Heat-stable proteome of dry Arabidopsis thaliana seeds

Soluble proteins were extracted from dry Arabidopsis thaliana (Col-0) seeds and boiled at 95 °C for 10 minutes. Only proteins that stayed in solution were analysed, which enriches for heat-stable and intrinsically disordered proteins such as late embryogenesis abundant (LEA) proteins and dehydrins. These proteins are thought to protect cellular structures during desiccation and help mature seeds survive drying.

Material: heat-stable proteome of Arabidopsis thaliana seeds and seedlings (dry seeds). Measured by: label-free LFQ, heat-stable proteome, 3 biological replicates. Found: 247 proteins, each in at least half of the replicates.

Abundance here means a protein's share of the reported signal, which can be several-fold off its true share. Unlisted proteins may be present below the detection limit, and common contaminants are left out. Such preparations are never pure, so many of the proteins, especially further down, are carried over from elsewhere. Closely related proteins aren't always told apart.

Rank,Gene name,Protein id,Name,Share (%),Seen in,Usual location
1,CRC,Q96318,12S seed storage protein CRC,19,3/3,protein storage vacuole
2,CRA1,P15455,12S seed storage protein CRA1,11,3/3,protein storage vacuole
3,AT2S2,P15458,2S seed storage protein 2,9.2,3/3,
4,PAP85,Q9LUJ7,Vicilin-like seed storage protein At3g22640,8.4,3/3,
5,CRB,P15456,12S seed storage protein CRB,5.7,3/3,protein storage vacuole
6,AT2S4,P15460,2S seed storage protein 4,4.5,3/3,
7,LEA29,Q9LW12,Late embryogenesis abundant protein 29,3.8,3/3,cytoplasm and cytosol
8,At2g42560,AT2G42560,late embryogenesis abundant domain-containing protein / LEA domain-containing protein,3.2,3/3,
9,PDF1.1,P30224,Defensin-like protein 13,2.6,3/3,secreted
10,EM6,Q02973,Em-like protein GEA6,2.3,3/3,
11,ATTI7,Q42330,Defensin-like protein 192,2.2,3/3,secreted
12,AT2S3,P15459,2S seed storage protein 3,2.1,3/3,
13,At3g17520,AT3G17520,Late embryogenesis abundant protein (LEA) family protein,1.5,3/3,
14,ECP31,Q9LJ95,Late embryogenesis abundant protein 32,1.4,3/3,cytoplasm and nucleus
15,AT2S1,P15457,2S seed storage protein 1,1.3,3/3,
16,EM1,Q07187,Em-like protein GEA1,1.1,3/3,
17,At3g53040,Q9LF88,Late embryogenesis abundant protein At3g53040,1.1,3/3,
18,PER1,O04005,1-Cys peroxiredoxin PER1,0.91,3/3,nucleus and cytoplasm
19,At3g02480,AT3G02480,Late embryogenesis abundant protein (LEA) family protein,0.84,3/3,
20,LEA7,Q96270,Late embryogenesis abundant protein 7,0.8,3/3,cytoplasm and cytosol
21,LTI65,Q04980,Low-temperature-induced 65 kDa protein,0.79,3/3,
22,MSD2,Q9LYK8,"Superoxide dismutase [Mn] 2, mitochondrial",0.73,3/3,mitochondrion
23,LEA46,Q9FG31,Late embryogenesis abundant protein 46,0.73,3/3,
24,LTP2,Q9S7I3,Non-specific lipid-transfer protein 2,0.72,3/3,
25,CYS6,Q8H0X6,Cysteine proteinase inhibitor 6,0.64,3/3,secreted
26,AT5G37780.1,AT5G37780.1,calmodulin 1,0.62,3/3,
27,GLB1,Q9ZST4,Nitrogen regulatory protein P-II homolog,0.59,3/3,plastid and chloroplast
28,At1g54860,AT1G54860,Glycoprotein membrane precursor GPI-anchored,0.51,3/3,
29,At5g38170,AT5G38170,Bifunctional inhibitor/lipid-transfer protein/seed storage 2S albumin superfamily protein,0.45,3/3,
30,RUB2/RUB1,Q8RUC6,Ubiquitin-NEDD8-like protein RUB2,0.42,3/3,cytoplasm and nucleus
31,At2g21820,AT2G21820,unknown protein,0.36,3/3,
32,ECP63,Q9SKP0,Late embryogenesis abundant protein ECP63,0.33,3/3,
33,RAB28,Q9LJ97,Late embryogenesis abundant protein 31,0.33,3/3,nucleus and nucleolus
34,At4g25580,AT4G25580,CAP160 protein,0.31,3/3,
35,HSP17.4A,P19036,17.4 kDa class I heat shock protein,0.3,3/3,cytoplasm
36,LTPG31,Q8VYI9,Non-specific lipid transfer protein GPI-anchored 31,0.29,3/3,cell membrane
37,At4g21020,AT4G21020,Late embryogenesis abundant protein (LEA) family protein,0.28,3/3,
38,CRD,Q9ZWA9,12S seed storage protein CRD,0.25,3/3,protein storage vacuole
39,LEA,Q96261,Probable dehydrin LEA,0.25,3/3,
40,At2g28490,Q9SK09,Vicilin-like seed storage protein At2g28490,0.24,3/3,
41,JAL36,Q9LIF8,Jacalin-related lectin 36,0.23,3/3,
42,SMP1,Q9LE44,SEED MATURATION PROTEIN 1,0.22,3/3,
43,At4g30880,AT4G30880,Bifunctional inhibitor/lipid-transfer protein/seed storage 2S albumin superfamily protein,0.21,3/3,
44,At5g38160,AT5G38160,Bifunctional inhibitor/lipid-transfer protein/seed storage 2S albumin superfamily protein,0.21,3/3,
45,CSD2,O78310,"Superoxide dismutase [Cu-Zn] 2, chloroplastic",0.19,3/3,plastid and chloroplast
46,ChlADR1,Q9FZ42,"NADPH-dependent aldehyde reductase 1, chloroplastic",0.16,3/3,plastid and chloroplast
47,CPN20,O65282,"20 kDa chaperonin, chloroplastic",0.16,3/3,plastid and chloroplast
48,ELF5A-2,Q93VP3,Eukaryotic translation initiation factor 5A-2,0.15,3/3,cytoplasm and nucleus
49,HSP17.7,O81822,17.7 kDa class II heat shock protein,0.15,3/3,cytoplasm
50,AT3G10020,AT3G10020,unknown protein,0.14,3/3,
51,AT5G44310,AT5G44310,Late embryogenesis abundant protein (LEA) family protein,0.14,3/3,
52,SESA5,Q9FH31,2S seed storage protein 5,0.12,3/3,
53,RGGC,Q9LVT8,RGG repeats nuclear RNA binding protein C,0.12,3/3,nucleus and cytoplasm
54,LTPG1,Q9C7F7,Non-specific lipid transfer protein GPI-anchored 1,0.11,3/3,cell membrane and secreted
55,MBD10,Q9XI36,Methyl-CpG-binding domain-containing protein 10,0.11,3/3,nucleus
56,ATS3,Q9LYP6,Embryo-specific protein ATS3,0.1,3/3,secreted
57,At1g14950,AT1G14950,Polyketide cyclase/dehydrase and lipid transport superfamily protein,0.097,3/3,
58,GRXC2,Q9FNE2,Glutaredoxin-C2,0.094,3/3,cytoplasm
59,CAM6/CAM7,Q03509,Calmodulin-6,0.093,3/3,
60,PRXIIE,Q949U7,"Peroxiredoxin-2E, chloroplastic",0.093,3/3,plastid and chloroplast
61,PDIL1-1,Q9XI01,Protein disulfide isomerase-like 1-1,0.092,3/3,endoplasmic reticulum and vacuole
62,MP3,Q9SK39,Probable steroid-binding protein 3,0.089,3/3,nucleus
63,At3g15280,AT3G15280,unknown protein,0.088,3/3,
64,XERO1,P25863,Dehydrin Xero 1,0.084,3/3,
65,LEA18,Q96273,Late embryogenesis abundant protein 18,0.083,3/3,
66,AT1G14940,AT1G14940,Polyketide cyclase/dehydrase and lipid transport superfamily protein,0.078,3/3,
67,CYP18-3,P34790,Peptidyl-prolyl cis-trans isomerase CYP18-3,0.078,3/3,cytoplasm
68,OBAP2A,Q941A4,Oil body-associated protein 2A,0.076,3/3,
69,At5g40420,Q39165,Oleosin 21.2 kDa,0.073,3/3,lipid droplet and membrane
70,At1g73230,Q9CAT7,Nascent polypeptide-associated complex subunit beta,0.068,3/3,
71,CSD1,P24704,Superoxide dismutase [Cu-Zn] 1,0.066,3/3,cytoplasm and cytosol
72,At5g35660,AT5G35660,Glycine-rich protein family,0.066,3/3,
73,FLA1,Q9FM65,Fasciclin-like arabinogalactan protein 1,0.063,3/3,secreted and extracellular space
74,ACP1,P11829,"Acyl carrier protein 1, chloroplastic",0.063,3/3,plastid and chloroplast
75,OBAP1A,Q9ZVY7,Oil body-associated protein 1A,0.061,3/3,lipid droplet
76,PRXQ,Q9LU86,"Peroxiredoxin Q, chloroplastic",0.06,3/3,plastid and chloroplast
77,RIDA,Q94JQ4,"Reactive Intermediate Deaminase A, chloroplastic",0.058,3/3,plastid and chloroplast
78,AT1G16850.1,AT1G16850.1,unknown protein,0.057,3/3,
79,CML27,Q9LE22,Probable calcium-binding protein CML27,0.056,3/3,
80,RBG8,Q03251,Glycine-rich RNA-binding protein 8,0.055,3/3,cytoplasm and nucleus
81,PRXIIB,Q9XEX2,Peroxiredoxin-2B,0.055,3/3,cytoplasm
82,At1g32710,Q9LPJ2,Putative cytochrome c oxidase subunit 6b-like,0.054,3/3,mitochondrion
83,ELF5A-3,Q9C505,Eukaryotic translation initiation factor 5A-3,0.054,3/3,
84,RANBP1A,Q9LMK7,Ran-binding protein 1 homolog a,0.053,3/3,nucleus and nuclear pore complex
85,AT2G23110,AT2G23110,"Late embryogenesis abundant protein, group 6",0.053,3/3,
86,At5g02240,Q94EG6,Uncharacterized protein At5g02240,0.049,3/3,
87,At2g44310,AT2G44310,Calcium-binding EF-hand family protein,0.048,3/3,
88,AT5G50700,AT5G50700,hydroxysteroid dehydrogenase 1,0.048,2/3,
89,At1g03120,Q9SA57,Late embryogenesis abundant protein 3,0.048,3/3,cytoplasm and nucleus
90,At3g12390,Q9LHG9,Nascent polypeptide-associated complex subunit alpha-like protein 1,0.048,3/3,
91,SCP2,Q9FMN0,Sterol carrier protein 2,0.047,3/3,peroxisome
92,ATX1,Q94BT9,Copper transport protein ATX1,0.047,3/3,cytoplasm and cytosol
93,ACP3,P25702,"Acyl carrier protein 3, chloroplastic",0.045,3/3,plastid and chloroplast
94,ATTI2,O22866,Defensin-like protein 193,0.045,3/3,secreted
95,BGLU19,Q9LIF9,Beta-glucosidase 19,0.044,3/3,endoplasmic reticulum
96,At1g02700,AT1G02700,unknown protein,0.044,3/3,
97,ADK1,O82514,Adenylate kinase 4,0.043,3/3,cytoplasm
98,MBF1A,Q9SJI8,Multiprotein-bridging factor 1a,0.043,3/3,nucleus and nucleolus
99,FBA8,Q9LF98,"Fructose-bisphosphate aldolase 8, cytosolic",0.043,3/3,cytoplasm and cytosol
100,CP12-1,O22914,"Calvin cycle protein CP12-1, chloroplastic",0.043,3/3,plastid and chloroplast
101,GAPC2,Q9FX54,"Glyceraldehyde-3-phosphate dehydrogenase GAPC2, cytosolic",0.042,3/3,cytoplasm and nucleus
102,BPA1,Q9LFD5,Binding partner of ACD11 1,0.042,3/3,cytoplasm and membrane
103,At1g16730,AT1G16730,unknown protein 6,0.042,3/3,
104,ACBP6,P57752,Acyl-CoA-binding domain-containing protein 6,0.04,3/3,cytoplasm and cell membrane
105,CPN10,P34893,"10 kDa chaperonin, mitochondrial",0.04,3/3,mitochondrion
106,At2g38870,AT2G38870,"Serine protease inhibitor, potato inhibitor I-type family protein",0.04,3/3,
107,At2g23120,AT2G23120,"Late embryogenesis abundant protein, group 6",0.038,3/3,
108,RGGA,O23523,RGG repeats nuclear RNA binding protein A,0.038,3/3,cytoplasm and perinuclear region
109,PRXIIF,Q9M7T0,"Peroxiredoxin-2F, mitochondrial",0.038,3/3,mitochondrion
110,GRXC1,Q8L8T2,Glutaredoxin-C1,0.037,3/3,cytoplasm
111,TRX3,Q42403,Thioredoxin H3,0.036,3/3,cytoplasm
112,NSP2,O49326,Thiohydroximate-O-sulfate sulfur/sulfate-lyase (nitrile-forming) NSP2,0.035,3/3,
113,GPX6,O48646,"Probable phospholipid hydroperoxide glutathione peroxidase 6, mitochondrial",0.034,3/3,mitochondrion
114,APA1,O65390,Aspartic proteinase A1,0.034,3/3,vacuole
115,At1g71950,AT1G71950,"Proteinase inhibitor, propeptide",0.033,3/3,
116,AT1G07930,AT1G07930,GTP binding Elongation factor Tu family protein,0.033,3/3,
117,At1g30230,P48006,Elongation factor 1-delta 1,0.032,3/3,
118,RBG7,Q03250,Glycine-rich RNA-binding protein 7,0.032,3/3,cytoplasm and nucleus
119,At4g25140,P29525,Oleosin 18.5 kDa,0.031,3/3,lipid droplet and membrane
120,AT5G55410,AT5G55410,Bifunctional inhibitor/lipid-transfer protein/seed storage 2S albumin superfamily protein,0.031,3/3,
121,P23-1,Q8L7U4,Co-chaperone protein p23-1,0.03,3/3,cytoplasm and nucleus
122,ENODL2,Q9T076,Early nodulin-like protein 2,0.03,3/3,cell membrane
123,M17,Q9S7S3,Late embryogenesis abundant protein M17,0.028,3/3,
124,RBG2,Q9SVM8,"Glycine-rich RNA-binding protein 2, mitochondrial",0.028,3/3,mitochondrion and secreted
125,MSRB2,Q9C5C8,"Peptide methionine sulfoxide reductase B2, chloroplastic",0.028,3/3,plastid and chloroplast
126,MT4B,Q42377,Metallothionein-like protein 4B,0.028,3/3,cytoplasm and nucleus
127,At1g14930,AT1G14930,Polyketide cyclase/dehydrase and lipid transport superfamily protein,0.026,3/3,
128,At2g15010,Q8VZK8,Probable thionin-2.3,0.026,3/3,secreted
129,ENODL15,Q9SZ51,Early nodulin-like protein 15,0.026,3/3,cell membrane
130,AT4G36600.1,AT4G36600.1,Late embryogenesis abundant (LEA) protein,0.025,3/3,
131,CML13,Q94AZ4,Probable calcium-binding protein CML13,0.024,3/3,
132,CSP2,Q41188,Cold shock protein 2,0.024,3/3,cytoplasm and nucleus
133,CYS4,Q84WT8,Cysteine proteinase inhibitor 4,0.024,3/3,secreted
134,CYS1,Q945Q1,Cysteine proteinase inhibitor 1,0.023,3/3,
135,CYTC-1,O23138,Cytochrome c-1,0.023,3/3,mitochondrion
136,At4g37300,AT4G37300,maternal effect embryo arrest 59,0.023,3/3,
137,ENODL14,Q9SK27,Early nodulin-like protein 14,0.023,3/3,cell membrane
138,CTIMC,P48491,"Triosephosphate isomerase, cytosolic",0.023,3/3,cytoplasm and mitochondrion
139,At1g13930,Q9XI93,Nodulin-related protein 2,0.023,3/3,
140,At3g01570,Q9SS98,Oleosin 5,0.023,3/3,lipid droplet and membrane
141,GDH2,O82179,"Glycine cleavage system H protein 2, mitochondrial",0.023,3/3,mitochondrion
142,CSP4,Q38896,Cold shock domain-containing protein 4,0.023,3/3,cytoplasm and nucleus
143,LTP8,Q9ZPW9,Non-specific lipid-transfer protein 8,0.022,3/3,
144,CYS5,Q41916,Cysteine proteinase inhibitor 5,0.022,3/3,secreted
145,FLA8,O22126,Fasciclin-like arabinogalactan protein 8,0.022,3/3,cell membrane
146,BTF3,Q9SMW7,Basic transcription factor 3,0.021,3/3,
147,AKR2A,Q9SAR5,Ankyrin repeat domain-containing protein 2A,0.021,3/3,cytoplasm and nucleus
148,At5g19510,Q9SCX3,Elongation factor 1-beta 2,0.021,3/3,
149,RRF,Q9M1X0,"Ribosome-recycling factor, chloroplastic",0.021,3/3,plastid and chloroplast
150,PDIL1-2,Q9SRG3,Protein disulfide isomerase-like 1-2,0.02,3/3,endoplasmic reticulum
151,WPP2,Q9C500,WPP domain-containing protein 2,0.02,3/3,nucleus and cytoplasm
152,At3g05260,Q9MA93,Glucose and ribitol dehydrogenase homolog 2,0.018,2/3,
153,PCAP1,Q96262,Plasma membrane-associated cation-binding protein 1,0.018,3/3,cell membrane and cytoplasm
154,PIN1,Q9SL42,Peptidyl-prolyl cis-trans isomerase Pin1,0.018,3/3,
155,RGGB,O23593,RGG repeats nuclear RNA binding protein B,0.017,3/3,nucleus and cytoplasm
156,ACP4,Q9SW21,"Acyl carrier protein 4, chloroplastic",0.017,2/3,plastid and chloroplast
157,TIL,Q9FGT8,Temperature-induced lipocalin-1,0.017,3/3,cell membrane and cytoplasm
158,STIC2,O82230,"Nucleoid-associated protein At2g24020, chloroplastic",0.017,3/3,plastid and chloroplast
159,At4g27530,AT4G27530,unknown protein,0.016,3/3,
160,At2g18540,F4IQK5,Vicilin-like seed storage protein At2g18540,0.016,3/3,
161,At1g03680,O48737,"Thioredoxin M1, chloroplastic",0.016,3/3,plastid and chloroplast
162,CYN,O22683,Cyanate hydratase,0.015,3/3,
163,GSTF2/GSTF3,P46422,Glutathione S-transferase F2,0.015,3/3,cytoplasm and cytosol
164,AT5G01670,AT5G01670,NAD(P)-linked oxidoreductase superfamily protein,0.015,2/3,
165,At2g25970,AT2G25970,KH domain-containing protein,0.015,3/3,
166,M10,O81483,Late embryogenesis abundant protein M10,0.014,3/3,
167,APA2,Q8VYL3,Aspartic proteinase A2,0.014,3/3,vacuole
168,At5g53895,AT5G53895,unknown protein,0.014,3/3,
169,CRT1,O04151,Calreticulin-1,0.014,3/3,endoplasmic reticulum
170,MBD11,Q9LW00,Methyl-CpG-binding domain-containing protein 11,0.014,3/3,nucleus
171,LYM2,O23006,LysM domain-containing GPI-anchored protein 2,0.014,3/3,cell membrane
172,PDCB4,Q93V72,PLASMODESMATA CALLOSE-BINDING PROTEIN 4,0.013,3/3,cell membrane and cell junction
173,TFCA,O04350,Tubulin-folding cofactor A,0.013,3/3,
174,PGK1,Q9LD57,"Phosphoglycerate kinase 1, chloroplastic",0.013,3/3,plastid and chloroplast
175,HOP2,Q5XEP2,Hsp70-Hsp90 organizing protein 2,0.013,3/3,cytoplasm and nucleus
176,ENO2,P25696,Bifunctional enolase 2/transcriptional activator,0.013,2/3,cytoplasm and cytosol
177,AT1G29850,AT1G29850,double-stranded DNA-binding family protein,0.013,3/3,
178,CYP19-1,Q38900,Peptidyl-prolyl cis-trans isomerase CYP19-1,0.013,3/3,cytoplasm
179,At4g22670,Q93YR3,FAM10 family protein At4g22670,0.012,2/3,
180,RAD23D,Q84L30,Ubiquitin receptor RAD23d,0.012,3/3,nucleus and cytoplasm
181,ATTI4,Q8RYE7,Defensin-like protein 196,0.012,3/3,secreted
182,LYM1,Q93ZH0,LysM domain-containing GPI-anchored protein 1,0.012,3/3,cell membrane and secreted
183,OL2,Q42431,Oleosin 20.3 kDa,0.012,2/3,lipid droplet and membrane
184,TRXM2,Q9SEU8,"Thioredoxin M2, chloroplastic",0.012,3/3,plastid and chloroplast
185,At5g13850,Q6ICZ8,Nascent polypeptide-associated complex subunit alpha-like protein 3,0.012,2/3,
186,At1g77710,Q9CA23,Ubiquitin-fold modifier 1,0.012,3/3,
187,FLA7,Q9SJ81,Fasciclin-like arabinogalactan protein 7,0.011,3/3,cell membrane
188,HSP70-15/HSP70-14,F4HQD4,Heat shock 70 kDa protein 15,0.011,3/3,cytoplasm and nucleus
189,PER17,Q9SJZ2,Peroxidase 17,0.011,3/3,secreted and vacuole
190,AT1G11360,AT1G11360,Adenine nucleotide alpha hydrolases-like superfamily protein,0.011,3/3,
191,BIP2,Q39043,Heat shock 70 kDa protein BIP2,0.011,2/3,endoplasmic reticulum and nucleus
192,At2g35010,O64764,"Thioredoxin O1, mitochondrial",0.011,3/3,mitochondrion
193,ADK2,Q9FK35,Adenylate kinase 3,0.011,3/3,cytoplasm
194,PUX5,Q7Y175,Plant UBX domain-containing protein 5,0.011,3/3,
195,CML14,Q8VZ50,Probable calcium-binding protein CML14,0.01,3/3,
196,At1g07985,AT1G07985,Expressed protein,0.01,3/3,
197,HSP70-5,Q9S9N1,Heat shock 70 kDa protein 5,0.0096,3/3,cytoplasm
198,MOS11,Q9LZ08,Protein MODIFIER OF SNC1 11,0.0095,3/3,nucleus and nucleoplasm
199,MS1/MS2,O50008,5-methyltetrahydropteroyltriglutamate--homocysteine methyltransferase 1,0.0094,2/3,cytoplasm and cytosol
200,AIR12,Q94BT2,Auxin-induced in root cultures protein 12,0.0093,3/3,cell membrane
201,AT5G01300,AT5G01300,PEBP (phosphatidylethanolamine-binding protein) family protein,0.0093,2/3,
202,RANBP1C,P92985,Ran-binding protein 1 homolog c,0.0092,2/3,nucleus and nuclear pore complex
203,CUTA,P93009,"Protein CutA, chloroplastic",0.009,3/3,plastid and chloroplast
204,STR16,Q39129,"Thiosulfate sulfurtransferase 16, chloroplastic",0.0086,3/3,plastid and chloroplast
205,NUP50A,Q9C829,Nuclear pore complex protein NUP50A,0.0081,3/3,nucleus and nucleoplasm
206,AT4G38810.2,AT4G38810.2,Calcium-binding EF-hand family protein,0.0081,2/3,
207,RPS12C,Q9SKZ3,Small ribosomal subunit protein eS12y,0.008,3/3,
208,CYP18-4,Q42406,Peptidyl-prolyl cis-trans isomerase CYP18-4,0.0079,3/3,cytoplasm
209,CYTB5-E,Q42342,Cytochrome b5 isoform E,0.0076,3/3,cell membrane and endoplasmic reticulum
210,At5g42850,Q9FMN4,Thioredoxin-like protein Clot,0.0074,3/3,
211,CAT3,Q42547,Catalase-3,0.0072,2/3,peroxisome
212,AT5G17710.1,AT5G17710.1,Co-chaperone GrpE family protein,0.0071,3/3,
213,LPD2/LPD1,F4JLP5,"Dihydrolipoyl dehydrogenase 2, chloroplastic",0.0068,3/3,plastid and chloroplast
214,HEL,P43082,Hevein-like preproprotein,0.0068,3/3,vacuole
215,MLP31,Q941R6,MLP-like protein 31,0.0067,3/3,
216,AT4G38350.1,AT4G38350.1,Patched family protein,0.0067,3/3,
217,PFD5,P57742,Prefoldin subunit 5,0.0067,3/3,cytoplasm and nucleus
218,HSP26.5,Q9SSQ8,"26.5 kDa heat shock protein, mitochondrial",0.0066,3/3,mitochondrion
219,At4g27130/At1g54290,P41568,Protein translation factor SUI1 homolog 1,0.0063,3/3,
220,rbcL,O03042,Ribulose bisphosphate carboxylase large chain,0.0062,2/3,plastid and chloroplast
221,At1g19320,AT1G19320,Pathogenesis-related thaumatin superfamily protein,0.0058,2/3,
222,FLA10,Q9LZX4,Fasciclin-like arabinogalactan protein 10,0.0055,2/3,cell membrane
223,AT3G58450,AT3G58450,Adenine nucleotide alpha hydrolases-like superfamily protein,0.0053,3/3,
224,HMGB5,O49597,High mobility group B protein 5,0.0053,3/3,nucleus
225,ENODL13,Q8LC95,Early nodulin-like protein 13,0.0051,3/3,cell membrane
226,DRMH1,P93017,Dormancy-associated protein homolog 1,0.0051,3/3,
227,ARPN,Q8LG89,Basic blue protein,0.005,2/3,secreted and extracellular space
228,RD21B,Q9FMH8,Probable cysteine protease RD21B,0.0049,2/3,
229,TIM13,Q9XH48,Mitochondrial import inner membrane translocase subunit TIM13,0.0047,3/3,mitochondrion
230,HSP70-4/HSP70-18,Q9LHA8,Heat shock 70 kDa protein 4,0.0047,2/3,cytoplasm and cytosol
231,FKBP15-1,Q38935,Peptidyl-prolyl cis-trans isomerase FKBP15-1,0.0046,2/3,endoplasmic reticulum
232,KAS1,P52410,"3-oxoacyl-[acyl-carrier-protein] synthase I, chloroplastic",0.0043,2/3,plastid and chloroplast
233,At3g06610,AT3G06610,DNA-binding enhancer protein-related,0.0043,2/3,
234,STR18,Q9FKW8,Thiosulfate sulfurtransferase 18,0.0043,2/3,cytoplasm
235,At1g15230,AT1G15230,unknown protein,0.0043,2/3,
236,AGD2/At1g60730/At1g60750/…,Q84M96,Probable aldo-keto reductase 2,0.0042,3/3,
237,AT1G69510,AT1G69510,cAMP-regulated phosphoprotein 19-related protein,0.0041,2/3,
238,CSD3,Q9FK60,Superoxide dismutase [Cu-Zn] 3,0.0041,2/3,peroxisome
239,GRXC4,Q8LFQ6,Glutaredoxin-C4,0.0039,2/3,cytoplasm
240,GDH3,Q9LQL0,"Glycine cleavage system H protein 3, mitochondrial",0.0038,2/3,mitochondrion
241,At2g37660,O80934,"Uncharacterized protein At2g37660, chloroplastic",0.0036,2/3,plastid and chloroplast
242,DRM1,B9DGG8,Dormancy-associated protein 1,0.0031,2/3,
243,NFYB1,Q9SLG0,Nuclear transcription factor Y subunit B-1,0.003,3/3,nucleus
244,At3g53970,Q9M330,Probable proteasome inhibitor,0.0029,2/3,
245,MIA40,Q8GYJ4,Mitochondrial intermembrane space import and assembly protein 40 homolog,0.0028,2/3,mitochondrion and peroxisome
246,NAGK,Q9SCL7,"Acetylglutamate kinase, chloroplastic",0.0022,2/3,plastid and chloroplast
247,HMGB1,O49595,High mobility group B protein 1,0.0021,2/3,nucleus

The 12S cruciferins and 2S albumins still lead the list despite the heat step, so the fraction is depleted of storage proteins rather than free of them. Below them come many LEA proteins, Em-like proteins, defensin-like proteins and the seed-specific 1-Cys peroxiredoxin PER1, all typical of maturing and dry seeds.